## Arabidopsis thaliana Photosystem I assembly protein Ycf4 (ycf4)

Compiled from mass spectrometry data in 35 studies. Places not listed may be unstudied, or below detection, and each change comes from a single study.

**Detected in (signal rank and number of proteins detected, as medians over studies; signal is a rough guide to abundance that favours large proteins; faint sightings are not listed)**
- rosette  no. 1000 of 4600 (2 studies, 660 to 1400)
- shoot  no. 1300 of 5200 (4 studies, 500 to 1700)
- seedling  no. 1400 of 4300 (11 studies, middle half 1300 to 2100)
- seedling (Arabidopsis thaliana with Actinacidiphila cocklensis)  no. 1200 of 2400 (1 study)
- leaf  no. 1400 of 3100 (7 studies, 720 to 2700)
- seedling (Arabidopsis thaliana with Actinacidiphila bryophytorum)  no. 1200 of 2400 (1 study)
- whole plant  no. 1800 of 4500 (4 studies, 1300 to 5000)
- leaf epidermis  no. 2200 of 3700 (1 study)

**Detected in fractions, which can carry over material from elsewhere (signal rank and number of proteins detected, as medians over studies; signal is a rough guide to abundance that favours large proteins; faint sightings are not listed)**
- leaf, thylakoid BN-PAGE band 1  no. 62 of 460 (1 study)
- shoot, thylakoids  no. 190 of 2600 (1 study)
- leaf, thylakoid BN-PAGE band 3  no. 74 of 380 (1 study)
- leaf, thylakoid BN-PAGE band 2  no. 85 of 440 (1 study)
- leaf, thylakoid membranes  no. 160 of 1100 (3 studies, 100 to 270)
- chloroplasts  no. 340 of 3700 (1 study)

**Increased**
- seedlings of Arabidopsis thaliana Col-0 | clpc1 mutant vs wild type | 1.8x (n=3)
- whole seedlings of Arabidopsis thaliana Col-0 grown 3 days in the dark | 24 h white light vs 0 h (etiolated) | 9.5x (n=3)
- whole seedlings of Arabidopsis thaliana Col-0 grown 3 days in the dark | 48 h white light vs 0 h (etiolated) | 22x (n=3)
- whole seedlings of Arabidopsis thaliana Col-0 grown 3 days in the dark | 72 h white light vs 0 h (etiolated) | 20x (n=3)
- whole seedlings of Arabidopsis thaliana Col-0 grown 3 days in the dark | 96 h white light vs 0 h (etiolated) | 24x (n=3)

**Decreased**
- leaves of 28-day-old Arabidopsis thaliana plants | pNHP1 line vs wild type | 1.5x (n=3)
- leaves of 28-day-old Arabidopsis thaliana plants | pNHP2 line vs wild type | 1.7x (n=3)
- 3-day-old Arabidopsis thaliana seedlings | bpg2-2 mutant vs wild type | 2.4x (n=3)
- 3-day-old Arabidopsis thaliana seedlings | heterozygous uS10c deletion vs wild type | 1.7x (n=3)
- 3-day-old Arabidopsis thaliana seedlings | bpg2 mutant with heterozygous uS10c deletion vs wild type | 5.7x (n=3)
- 6-day-old Arabidopsis thaliana Col-0 seedlings | lincomycin vs untreated, in Col-0 | quantified only in Col-0 control (n=3)
- whole Arabidopsis thaliana plants | var1-1 mutant vs wild type, under cold stress at 12 °C | 3.4x (n=3)